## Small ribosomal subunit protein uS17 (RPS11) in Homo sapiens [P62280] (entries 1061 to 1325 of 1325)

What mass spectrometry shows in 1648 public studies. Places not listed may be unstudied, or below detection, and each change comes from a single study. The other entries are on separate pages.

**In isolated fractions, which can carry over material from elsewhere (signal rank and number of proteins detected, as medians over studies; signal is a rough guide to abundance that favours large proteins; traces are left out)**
liver, low-speed pellet: rank 380 of 3600 (1 study)
IMR-5 cells, plasma membrane: rank 430 of 4500 (1 study)
neuroblastoma tumoroids, culture medium: rank 230 of 1200 (1 study)
PC-3 cells, membranes: rank 440 of 4600 (1 study)
pancreatic cancer cells, culture medium: rank 240 of 1300 (1 study)
skin, soluble ECM extract: rank 170 of 700 (1 study)
endometrial tumor, extracellular vesicles: rank 200 of 900 (1 study)
A549 cells, early endosomes (Homo sapiens with Influenza A virus): rank 600 of 7400 (1 study)
ASC52telo cells, extracellular vesicles: rank 430 of 3700 (1 study)
SW480 cells, culture medium: rank 340 of 2200 (1 study)
pancreatic cancer stem cells, culture medium: rank 270 of 1400 (1 study)
placental mesenchymal stromal cells, extracellular vesicles: rank 220 of 880 (1 study)
appendix, lysosome-enriched fraction: rank 340 of 2100 (1 study)
angular gyrus, sarkosyl-insoluble fraction: rank 640 of 7500 (1 study)
OMM2.5 cells, extracellular vesicles: rank 300 of 1600 (1 study)
HF-TERT fibroblasts, cell surface (Homo sapiens with human cytomegalovirus): rank 310 of 1700 (1 study)
MIHA cells, extracellular vesicles: rank 320 of 1800 (1 study)
HEK293 cells, chromatin: rank 500 of 4500 (1 study)
K562 cells, mitochondria soluble fraction: rank 350 of 2200 (1 study)
substantia nigra pars compacta, neuromelanin granules: rank 260 of 1200 (1 study)
K562 cells, mitochondria insoluble fraction: rank 390 of 2700 (1 study)
HEK293 cells, soluble fraction: rank 500 of 4300 (1 study)
keratinocytes, integrin adhesion complexes: rank 290 of 1500 (1 study)
glioblastoma cells, mitochondria-associated membranes: rank 670 of 7500 (1 study)
SK-N-AS cells, plasma membrane: rank 510 of 4400 (1 study)
virions (Human betaherpesvirus 5 with Homo sapiens): rank 380 of 2300 (2 studies, 150 to 600)
Jurkat cells, extracellular vesicles: rank 440 of 3100 (2 studies, 360 to 510)
brain microvascular endothelial cells, extracellular vesicles: rank 310 of 1500 (3 studies, 100 to 370)
KBM-7 cells, chromatin: rank 460 of 3200 (1 study)
gastric mucus, mucus: rank 250 of 970 (1 study)
MIA PaCa-2 cells, cell surface: rank 300 of 1300 (1 study)
Caco-2 cells, culture medium: rank 370 of 2100 (2 studies, 350 to 390)
neuroblastoma xenograft, plasma membrane: rank 540 of 4300 (1 study)
SK-N-BE(2)-C cells, plasma membrane: rank 590 of 4900 (1 study)
brain microvessels, microvessels: rank 340 of 1600 (1 study)
Jurkat cells, SMA-resistant membranes: rank 330 of 1500 (1 study)
LNCaP cells, extracellular vesicles: rank 520 of 3800 (1 study)
NBL-S cells, plasma membrane: rank 590 of 4800 (1 study)
lung, insoluble fraction: rank 320 of 1400 (1 study)
fibroblasts, nucleus (Homo sapiens with Murine respirovirus): rank 700 of 6600 (1 study)
HCT116 cells, culture medium: rank 420 of 2400 (1 study)
HCT116 cells, nucleus: rank 480 of 3100 (4 studies, 190 to 610)
HCT116 cells, cytoplasm: rank 480 of 3000 (2 studies, 180 to 770)
Huh7 cells, cytoplasm: rank 670 of 5700 (1 study)
K562 cells, lysosomal insoluble fraction: rank 540 of 3600 (1 study)
HCT116 cells, mitochondria: rank 470 of 2700 (1 study)
retina, extracellular vesicles: rank 330 of 1300 (1 study)
LoVo cells, culture medium: rank 420 of 2100 (1 study)
skin, amyloid fibril extract: rank 400 of 1900 (1 study)
pancreatic stellate cells, cell surface: rank 390 of 1800 (1 study)
fibroblasts, nucleus: rank 760 of 6600 (1 study)
SU-DHL-5 cells, chromatin: rank 570 of 3400 (1 study)
K562 cells, lysosomes: rank 610 of 3700 (1 study)
ascites, extracellular vesicles: rank 380 of 1500 (1 study)
PANC-1 cells, cell surface: rank 380 of 1400 (1 study)
MHCCLM3 cells, extracellular vesicles: rank 390 of 1500 (1 study)
KM12L4a cells, culture medium: rank 550 of 2700 (1 study)
HT-29 cells, culture medium: rank 490 of 2200 (1 study)
Jurkat cells, nucleus: rank 460 of 1900 (1 study)
seminal plasma, extracellular vesicles: rank 500 of 2200 (1 study)
amniotic fluid, extracellular vesicles: rank 680 of 4100 (2 studies, 390 to 960)
primary NK cells, extracellular vesicles: rank 440 of 1700 (1 study)
COLO 205 cells, culture medium: rank 510 of 2200 (1 study)
angular gyrus, Sarkosyl-soluble fraction: rank 680 of 4000 (1 study)
MCF10A cells, extracellular vesicles: rank 490 of 2100 (1 study)
HAP1 cells, nucleus: rank 530 of 2400 (1 study)
SW480 cells, extracellular vesicles: rank 440 of 1600 (2 studies, 370 to 510)
pancreatic cancer cell lines, cell surface: rank 650 of 3600 (1 study)
HEK293T cells, culture medium: rank 430 of 1600 (1 study)
MHCC97L cells, extracellular vesicles: rank 430 of 1500 (1 study)
ARPE-19 cells, late endosomes: rank 550 of 2400 (1 study)
Man-13 embryonic stem cells, culture medium: rank 540 of 2300 (1 study)
liver, RIPA-soluble fraction: rank 540 of 2200 (1 study)
iPSC-derived astrocytes, culture medium: rank 630 of 3100 (1 study)
BEAS-2B cells, nucleus: rank 680 of 3600 (1 study)
bronchial epithelial cells, mucus: rank 730 of 4000 (1 study)
ARPE-19 cells, early endosomes: rank 590 of 2600 (1 study)
breast adipose tissue, extracellular vesicles: rank 560 of 2300 (1 study)
iPSC-derived cortical neurons, insoluble fraction: rank 680 of 3200 (1 study)
HEK293 cells, mitochondria: rank 700 of 3400 (5 studies, 200 to 1400)
NB-EBC1 cells, plasma membrane: rank 850 of 5000 (1 study)
K562 cells, NP-40-soluble fraction: rank 890 of 5400 (1 study)
trophectoderm stem cells, nanovesicles: rank 560 of 2100 (1 study)
A549 cells, late endosomes (Homo sapiens with Influenza A virus): rank 1100 of 7200 (1 study)
lung, soluble fraction: rank 590 of 2300 (1 study)
fetal cortex cerebroids, insoluble extracellular matrix fraction: rank 630 of 2500 (1 study)
MDA-MB-231 cells, culture medium: rank 700 of 3000 (1 study)
brain white matter, myelin: rank 870 of 4600 (1 study)
SHEP21N cells, membranes: rank 740 of 3200 (1 study)
HEK293T cells, mitochondria: rank 740 of 2800 (2 studies, 680 to 790)
MIA PaCa-2 cells, culture medium: rank 710 of 2600 (1 study)
cerebral cortex, synaptoneurosomes: rank 1000 of 5400 (1 study)
Huh7 cells, nucleus: rank 910 of 4200 (1 study)
IMR-90 cells, soluble fraction: rank 1200 of 7100 (1 study)
A549 cells, culture medium: rank 760 of 2900 (2 studies, 420 to 1100)
nasal epithelial cells, mucus: rank 900 of 4000 (1 study)
colorectal cancer organoids, culture medium: rank 880 of 3700 (1 study)
MDS-L cells, nucleus: rank 710 of 2400 (1 study)
Caco-2 cells, membranes: rank 750 of 2600 (1 study)
U2OS cells, mitochondrial membranes: rank 890 of 3600 (1 study)
SH-SY5Y cells, mitochondria: rank 880 of 3000 (1 study)
pancreatic ductal adenocarcinoma cells, secretome: rank 900 of 3100 (1 study)
retinal pigment epithelium, mitochondria-enriched fraction: rank 1100 of 4100 (1 study)
fibroblasts, cytosol: rank 1400 of 6100 (1 study)
HBEC34-KT cells, culture medium: rank 1300 of 5000 (1 study)
naive pluripotent stem cells, chromatin: rank 1400 of 5600 (1 study)
fibroblasts, cytosol (Homo sapiens with Murine respirovirus): rank 1400 of 5900 (1 study)

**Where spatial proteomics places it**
ribosome: Flp-In 293 cells, U2OS cells, THP-1 cells, iNeurons, CFBE41o- cells

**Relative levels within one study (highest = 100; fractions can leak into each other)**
liver sinusoidal endothelial cells 100, hepatocytes 76, hepatic stellate cells 65, Kupffer cells 30
BEL-1 cells cell surface 100, REH cells cell surface 96, EBV B lymphoblastoid cells cell surface 94, KOPN-8 cells cell surface 94, down to SUP-B15 cells cell surface 50
OCI-AML2 cells 100, SD-1 cells 94, SIG-M5 cells 93, EOL-1 cells 92, down to SET-2 cells 46
SU.86.86 cells 100, KYSE-270 cells 66, TT cells 51, COR-L24 cells 43
cerebral cortex 100, medial ganglionic eminence 82, striatum 68, lateral ganglionic eminence 68, down to subplate 45
SW1990 cells 100, PANC-1 cells 92, MIA PaCa-2 cells 79, Panc 10.05 cells 59, down to HPAC cells 51
pancreatic stellate cells 100, PANC-1 and stellate cell co-culture 31, PANC-1 cells 29
pancreatic stellate cells 100, PANC-1 cells 33, PANC-1 and stellate cell co-culture 32
bone marrow reticulocytes 100, reticulocytes 43
fractions of neural stem cells: cytosol 100, whole 98, nucleus 42
fractions of HEK293T cells: microsomes 100, whole 30, REEP5-positive ER membrane vesicles 26
fractions of HEK293T cells: microsomes 100, SEC61b-positive ER membrane vesicles 22, whole 20
fractions of MDA-MB-231 cells: small extracellular vesicles 100, blebbisomes 46, motile vesicles 39, large extracellular vesicles 26

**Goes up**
human 22Rv1 prostate cancer cells; PeS-9 (4 µM, 48 h) vs DMSO vehicle: 1.8-fold (n=3)
human 22Rv1 prostate cancer cells vs human RWPE-1 benign prostate epithelial cells; 22Rv1 prostate cancer cells vs benign RWPE-1 cells, both in MEM: 1.7-fold (n=3)
human A375 melanoma cells; CR-1-31-B (10 nM, 36 h) vs DMSO: 1.5-fold (n=4)
primary B cells isolated from human peripheral blood and cultured; EBV infection (2 days) vs uninfected: 1.5-fold (n=3)
primary B cells isolated from human peripheral blood and cultured; EBV infection (4 days) vs uninfected: 1.6-fold (n=3)
primary B cells isolated from human peripheral blood and cultured; EBV infection (7 days) vs uninfected: 1.5-fold (n=3)
primary B cells isolated from human peripheral blood and cultured; EBV infection (14 days) vs uninfected: 1.4-fold (n=3)
primary B cells isolated from human peripheral blood and cultured; EBV infection (28 days) vs uninfected: 1.4-fold (n=3)
human bone marrow reticulocytes vs human circulating reticulocytes isolated from peripheral blood; bone marrow (immature) reticulocytes vs circulating reticulocytes: 2.3-fold (n=4)
surgically resected breast tissue from patients with triple-negative breast cancer; triple-negative breast tumor vs matched adjacent non-tumor tissue: 1.7-fold (n=9)
primary chronic lymphocytic leukemia B cells from peripheral blood of patients, cultured ex vivo; 48 h after BCR stimulation vs before stimulation: 2.2-fold (n=6)
primary chronic lymphocytic leukemia B cells from peripheral blood of patients, cultured ex vivo; 96 h after BCR stimulation vs before stimulation: 3.3-fold (n=6)
human HEK293T cells; MG132 vs DMSO in cysteine-free medium: 1.8-fold (n=4)
human HEK293T cells; MARCHF6 knockout vs non-targeting control: 1.3-fold (n=3)
human Huh7 hepatoma cells; MERS-CoV infection (24 h) vs mock: 1.4-fold (n=3)
day-12 induced neurons derived from human H9 embryonic stem cells; ATG12 knockout vs wild type: 1.4-fold (n=3)
small extracellular vesicles from the supernatant of human iPSC-derived astrocytes; JC polyomavirus infection (day 14) vs mock infection: 1.7-fold (n=4)
small extracellular vesicles from the supernatant of human iPSC-derived astrocytes; JC polyomavirus infection (day 21) vs mock infection: 2.1-fold (n=4)
small extracellular vesicles from the supernatant of human iPSC-derived astrocytes; JC polyomavirus infection (day 28) vs mock infection: 1.9-fold (n=4)
NP-40-soluble proteins of human K562 cells; heat shock (2 h recovery) vs mock shock: 1.4-fold (n=3)
RIPA-insoluble protein fraction of human liver tissue; severe alcohol-related hepatitis vs healthy liver: 3.5-fold (n=11)
membrane proteins from human lung adenocarcinoma cell lines; CL1-5 cell line vs CL1-0 cell line: 1.7-fold (n=3)
WHO grade I meningioma tumour tissue from patients; formalin-fixed paraffin-embedded vs fresh frozen preservation: 3.4-fold (n=8)
mitochondria isolated from human MOLM-13 Cas9-expressing leukemia cells; COX4I1 sgRNA vs control sgRNA: 1.4-fold (n=3)
human induced pluripotent stem cell-derived retinal pigment epithelium monolayers; 12 h after enzymatic dissociation vs undissociated monolayer: 1.3-fold (n=3)
human induced pluripotent stem cell-derived retinal pigment epithelium monolayers; 48 h after enzymatic dissociation vs undissociated monolayer: 1.4-fold (n=3)
full-thickness skin biopsies from leg wounds of healthy older adults; 7 days after wounding vs 1 day after wounding: 1.4-fold (n=14)
human wild-type THP-1 cells; PMA (24 h) vs untreated: 1.9-fold (n=4)

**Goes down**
extracellular vesicles isolated from human amniotic fluid; term vs second trimester gestation: 1.9-fold (n=6)
primary human brain astrocytes cultured from healthy cortical tissue; HIV-1 and SARS-CoV-2 co-infection vs mock: 1.3-fold (n=3)
sorted CD14++CD16- classical blood monocytes of adults; ARDS vs healthy control: 2-fold (n=4)
brain organoids derived from human induced pluripotent stem cells; prototypic OROV BeAn infection vs mock: 2.2-fold (n=3)
brain organoids derived from human induced pluripotent stem cells; novel reassortant OROV infection vs mock: 1.9-fold (n=3)
chronically stimulated human primary CD8+ T cells expanded in culture; TWS119 (7 µmol/L) vs DMSO: 2.7-fold (n=3)
human cerebral organoids derived from stem cells; day 43 vs day 0 of differentiation: 1.5-fold (n=4)
human cerebral organoids derived from stem cells; day 70 vs day 0 of differentiation: 1.7-fold (n=4)
human cerebral organoids derived from stem cells; day 120 vs day 0 of differentiation: 1.6-fold (n=4)
cultured human cells; FBL knockdown vs scrambled control, 96 h: 1.5-fold (n=3)
cultured human cells; STM METTL3 inhibitor vs DMSO: 1.4-fold (n=4)
human Daoy medulloblastoma cells; LIN28B siRNA vs non-targeting control siRNA: 1.5-fold (n=3)
human neocortex-derived neuroepithelial stem cell cultures; 30 days of differentiation vs undifferentiated stem cells: 1.9-fold (n=3)
human neocortex-derived neuroepithelial stem cell cultures; 60 days of differentiation vs undifferentiated stem cells: 2-fold (n=3)
human neocortex-derived neuroepithelial stem cell cultures; 90 days of differentiation vs undifferentiated stem cells: 2.3-fold (n=3)
human neocortex-derived neuroepithelial stem cell cultures; 120 days of differentiation vs undifferentiated stem cells: 1.7-fold (n=2)
embryoid bodies differentiated from human H9 embryonic stem cells vs human H9 embryonic stem cells; embryoid body differentiation vs undifferentiated stem cells: 1.3-fold (n=3)
embryoid bodies differentiated from human HS980 embryonic stem cells vs human HS980 embryonic stem cells; embryoid body differentiation vs undifferentiated stem cells: 1.4-fold (n=3)
microdissected parenchymal regions of pancreas from pancreatic ductal adenocarcinoma patients; neoplastic parenchyma vs histologically healthy acinar parenchyma: 2-fold (n=9)
crude chromatin fraction of human HEK293 cells; heat shock vs control: 1.9-fold (n=3)
human HEK293 cells; BI03058451 (1 µM, 24 h) vs DMSO: 1.3-fold (n=3)
human HEK293T cells; chronic heat stress 39 °C for 4 days vs 37 °C, Hsp90α knockout: 1.5-fold (n=3)
human induced pluripotent stem cells undergoing hepatogenic differentiation; day 12 of hepatogenic differentiation vs day 0 undifferentiated: 2.5-fold (n=4)
human induced pluripotent stem cells undergoing hepatogenic differentiation; day 12 of HC3X differentiation vs day 0 undifferentiated: 2.1-fold (n=4)
human induced pluripotent stem cells undergoing hepatogenic differentiation; day 20 of HC3X differentiation vs day 0 undifferentiated: 2.5-fold (n=4)
laser-microdissected hippocampal neurons (CA1 and subiculum) from post-mortem human brain; tangle-bearing neurons from Alzheimer's disease vs control neurons: 1.8-fold (n=11)
human HL-60 cells; ATRA (10 µM, 72 h) vs no ATRA, wild type: 1.6-fold (n=2)
polysomes isolated from human Huh7 cells; poliovirus (3 h) vs mock: 3.6-fold (n=3)
polysomes isolated from human Huh7 cells; poliovirus (4 h) vs mock: 3.2-fold (n=3)
human imBMEP-A immortalized bone marrow erythroid progenitor cells; day 7 vs day 0 of differentiation: 1.8-fold (n=8)
induced hepatocytes differentiated from human iPSCs in culture vs human induced pluripotent stem cells; induced hepatocytes vs iPSCs, both control: 2.3-fold (n=5)
human hiPSC-derived Ngn2-induced neurons vs human hiPSCs; Ngn2-induced neurons (18 days) vs hiPSCs: 2.2-fold (n=2)
human iPSC-derived NGN2-induced glutamatergic neurons; differentiation time point 10 vs time point 1: 2-fold (n=2)
H9 human embryonic stem cells differentiating into induced neurons by NGN2 induction; day 2 vs day 0 of neuronal differentiation: 1.5-fold (n=2)
H9 human embryonic stem cells differentiating into induced neurons by NGN2 induction; day 4 vs day 0 of neuronal differentiation: 1.8-fold (n=2)
H9 human embryonic stem cells differentiating into induced neurons by NGN2 induction; day 6 vs day 0 of neuronal differentiation: 2-fold (n=2)
H9 human embryonic stem cells differentiating into induced neurons by NGN2 induction; day 8 vs day 0 of neuronal differentiation: 2-fold (n=2); this study has 2 more such comparisons
human iPSC-derived NGN2-induced glial-free excitatory neurons (igNeurons) differentiated from iPSCs; 9 days of differentiation vs undifferentiated iPSCs: 3.6-fold (n=3)
human iPSC-derived NGN2-induced glial-free excitatory neurons (igNeurons) differentiated from iPSCs; day 40 neurons vs undifferentiated iPSCs: 5.9-fold (n=3)
human iPSC-derived cells carrying doxycycline-inducible NGN2, cultured feeder-free; day 7 of neuronal induction vs undifferentiated iPSCs: 1.8-fold (n=3)
human iPSC-derived cells carrying doxycycline-inducible NGN2, cultured feeder-free; day 14 of neuronal induction vs undifferentiated iPSCs: 1.7-fold (n=3)
human iPSC-derived cardiomyocytes; day 60 vs day 5 of maturation, wild type: 1.6-fold (n=3)
human induced pluripotent stem cells differentiated into keratinocytes in culture; day 17 of differentiation vs day 0: 1.9-fold (n=5)
human KOLF2.1J iPSCs differentiated into neurons in culture; day 14 of neuronal differentiation vs undifferentiated iPSCs: 1.6-fold (n=5)
human KOLF2.1J iPSCs differentiated into neurons in culture; day 21 of neuronal differentiation vs undifferentiated iPSCs: 1.9-fold (n=5)
human KOLF2.1J iPSCs differentiated into neurons in culture; day 28 of neuronal differentiation vs undifferentiated iPSCs: 2.4-fold (n=5)
human NGN3-inducible iPSC-derived neurons (NGN3m line) differentiated in culture; day 5 vs day 3 of doxycycline-induced NGN3 differentiation: 1.6-fold (n=3)
human Ff-I01 iPSCs differentiated into hepatocyte-like cells in 2D culture; day 9 of differentiation vs day 0 iPSCs: 1.3-fold (n=3)
human Ff-I01 iPSCs differentiated into hepatocyte-like cells in 2D culture; day 13 of differentiation vs day 0 iPSCs: 1.7-fold (n=3)
human Ff-I01 iPSCs differentiated into hepatocyte-like cells in 2D culture; day 17 of differentiation vs day 0 iPSCs: 2.1-fold (n=2)
human jejunal enteroids derived from adult stem cells; apical-out suspension culture vs Matrigel culture, both in differentiation medium for 6 days: 1.8-fold (n=4)
immortalized human KM155C25 skeletal muscle satellite cells; differentiation day 1 (24 h) vs proliferating myoblasts (day -1): 1.3-fold (n=3)
immortalized human KM155C25 skeletal muscle satellite cells; differentiation day 2 (48 h) vs proliferating myoblasts (day -1): 1.3-fold (n=3)
immortalized human KM155C25 skeletal muscle satellite cells; differentiation day 3 (72 h) vs proliferating myoblasts (day -1): 1.5-fold (n=3)
immortalized human KM155C25 skeletal muscle satellite cells; differentiation day 4 (96 h) vs proliferating myoblasts (day -1): 1.6-fold (n=3)
human LUHMES cells differentiated towards neurons in culture; day 15 of differentiation vs day 0, wild type: 2.4-fold (n=3)
human MDA-MB-231 breast cancer cells; palbociclib (7 days) vs DMSO, in serum-containing medium: 1.8-fold (n=2)
human MDA-MB-231 breast cancer cells; palbociclib (7 days) vs DMSO, serum-free medium for the last 24 h: 1.3-fold (n=3)
extracellular vesicles secreted by human MOLM-14 acute myeloid leukemia cells; 100 nM crenolanib vs DMSO control: 2.2-fold (n=3)
extracellular vesicles secreted by human MOLM-14 acute myeloid leukemia cells; 10 nM crenolanib plus 50 nM HPI-1 vs DMSO control: 2.2-fold (n=3)
surface proteins of human monocyte-derived macrophages differentiated in culture from CD14+ blood monocytes; interferon gamma (M1 polarisation) vs M-CSF-only control: 2.9-fold (n=2)
surface proteins of human monocyte-derived macrophages differentiated in culture from CD14+ blood monocytes; interleukin-4 (M2a polarisation) vs M-CSF-only control: 2.4-fold (n=2)
neural progenitor cells differentiated from human induced pluripotent stem cells vs human induced pluripotent stem cells; neural progenitor cells vs pluripotent stem cells: 1.7-fold (n=6)
3D neural stem cell spheroids derived from human SBAD2 iPSCs by neural induction vs human SBAD2 induced pluripotent stem cells; day 21 neural stem cells vs day 0 iPSCs: 2.6-fold (n=5)
formalin-fixed paraffin-embedded pancreas tissue from people; acinar cell carcinoma vs normal: 1.7-fold (n=9)
formalin-fixed paraffin-embedded pancreas tissue from people; pancreatoblastoma vs normal: 1.7-fold (n=9)
formalin-fixed paraffin-embedded pancreas tissue from people; pancreatic ductal adenocarcinoma vs normal: 3.1-fold (n=9)
human PaTu-8902 pancreatic cancer cells; 500 nM brequinar (7 days) vs DMSO: 1.8-fold (n=3)
human PaTu-8902 pancreatic cancer cells; 5 uM brequinar (7 days) vs DMSO: 2.8-fold (n=3)
human PaTu-8988T pancreatic cancer cells; 5 uM brequinar (24 h) vs DMSO: 1.5-fold (n=3)
human ReNcell neural stem cells differentiated into neurons; day 8 vs day 0 of neuronal induction, 2D culture: 1.4-fold (n=2)
human ReNcell neural stem cells differentiated into neurons; day 18 vs day 0 of neuronal induction, 2D culture: 1.3-fold (n=2)
human SH-SY5Y neuroblastoma cells; differentiated vs undifferentiated, wild type: 1.7-fold (n=3)
human SH-SY5Y neuroblastoma cells; retinoic acid in 10% FBS for 6 days vs undifferentiated: 1.8-fold (n=3)
human SH-SY5Y neuroblastoma cells; retinoic acid then retinoic acid plus TPA in 10% FBS for 6 days vs undifferentiated: 2-fold (n=3)
human SH-SY5Y neuroblastoma cells; retinoic acid in 3% FBS for 6 days vs undifferentiated: 1.8-fold (n=3)
human SH-SY5Y neuroblastoma cells; retinoic acid then retinoic acid plus TPA in 3% FBS for 6 days vs undifferentiated: 1.7-fold (n=3)
sonicate fluid from arthroplasty components removed at revision surgery from people; periprosthetic joint infection vs non-infectious arthroplasty failure: 1.7-fold (n=24)
human pluripotent stem cells differentiating into cerebral organoids; 8 days vs 0 min of differentiation: 1.3-fold (n=4)
human SW1222 colorectal cancer cells; hypoxia vs normoxia, both at pH 7.4: 1.7-fold (n=3)
human SW620 colorectal cancer cells; oxaliplatin vs untreated, both with scramble siRNA: 3.3-fold (n=3)
human SW620 colorectal cancer cells; oxaliplatin vs untreated, both with OGT knockdown: 3.5-fold (n=3)
culture supernatant of human U937 cells; TNF plus Smac mimetic plus IDN-6556 (3 h) vs untreated: 1.6-fold (n=4)

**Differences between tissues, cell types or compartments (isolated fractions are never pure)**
Homo sapiens A549 cells; late vs early endosomes, infected without amphotericin B: 1.7-fold lower (n=3)
Homo sapiens extracellular vesicles; adipocyte-fraction EVs vs stromal vascular fraction EVs: 19-fold higher (n=11)
Homo sapiens; primary adipocytes vs stromal vascular fraction: 1.7-fold lower (n=7)
Homo sapiens cardiac progenitor cells extracellular vesicles; P1 subpopulation vs unfractionated bulk sEVs: 1.9-fold lower (n=4)
Homo sapiens CD4+ T cells; nucleus vs cytosol, resting cells: 3.7-fold lower (n=3)
Homo sapiens CD4+ T cells; membrane/organelle fraction vs cytosol, resting cells: 3.2-fold lower (n=3)
Homo sapiens cultured cells; nucleus vs cytoplasm in mock-infected cells: 1.9-fold higher (n=4)
conditioned medium of human DiFi colorectal cancer cells; exomeres vs extracellular vesicle pellet, 2D culture: 2.5-fold lower (n=3)
conditioned medium of human DiFi colorectal cancer cells; supermeres vs extracellular vesicle pellet, 2D culture: 12-fold lower (n=3)
conditioned medium of human DiFi colorectal cancer cells; exomeres vs extracellular vesicle pellet, 3D culture: 5.9-fold lower (n=3)
conditioned medium of human DiFi colorectal cancer cells; supermeres vs extracellular vesicle pellet, 3D culture: quantified only in EV pellet 3D (n=3)
laser-capture microdissected formalin-fixed lung tissue from humans; fibroblastic foci vs IPF alveoli: 2.2-fold higher (n=12)
Homo sapiens; fibroblasts vs iPSCs: 1.4-fold lower (n=3)
Homo sapiens; foreskin fibroblasts vs HS980 embryonic stem cells: 1.3-fold lower (n=3)
Homo sapiens HEK293F cells; nuclear fraction vs cytoplasmic fraction: 1.9-fold lower (n=4)
human HEK293T cells expressing cleavable epitope-tagged REEP5; microsomes vs cell lysate: 3.2-fold higher (n=3)
human HEK293T cells expressing cleavable epitope-tagged SEC61b; microsomes vs cell lysate: 4.6-fold higher (n=3)
extracellular vesicles from conditioned medium of human Jurkat cells; 100,000 g pellet vs 10,000 g pellet: 1.5-fold lower (n=3)
Homo sapiens; low-density vs normal-density neutrophils, both from G-CSF-treated donors: 2.7-fold higher (n=6)
extracellular vesicles from human MDA-MB-231 breast cancer cells; MoVes vs small EVs: 2.5-fold lower (n=3)
human neural stem cells; nucleus vs whole cell input: 2.3-fold lower (n=4)
human neural stem cells; nucleus vs cytosol: 2.4-fold lower (n=4)
Homo sapiens; islets vs exocrine tissue, non-pregnant: 2.1-fold lower (n=6)
Homo sapiens; stroma vs tumor epithelium: 2.1-fold lower (n=15)
Homo sapiens; RKO cells vs iPSCs: 1.4-fold lower (n=3)
human SW480 colorectal cancer cells; small extracellular vesicles vs cell lysate: 3.6-fold lower (n=3)
human SW480 colorectal cancer cells; large extracellular vesicles vs cell lysate: 3.6-fold lower (n=3)
human SW620 colorectal cancer cells; small extracellular vesicles vs cell lysate: 13-fold lower (n=3)
human SW620 colorectal cancer cells; large extracellular vesicles vs cell lysate: 6.6-fold lower (n=3)

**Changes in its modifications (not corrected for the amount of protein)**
K58 acetylation (P62280): human HAP1 cells; HDAC3 knockout with catalytically inactive HDAC3 vs wild type: 1.4-fold lower (n=3)
S114 phosphorylation (P62280): human SW-480 colorectal adenocarcinoma cells; LB-100 (4 µM, 12 h) vs untreated: 1.5-fold higher (n=4)
S67 phosphorylation (P62280): human cardiac myocytes (HCM) in culture; 10% serum (10 min) vs untreated: 4.2-fold lower (n=4)
S67 phosphorylation (P62280): human Jurkat T cells; activation for 18 h vs unstimulated: 2.8-fold lower (n=3)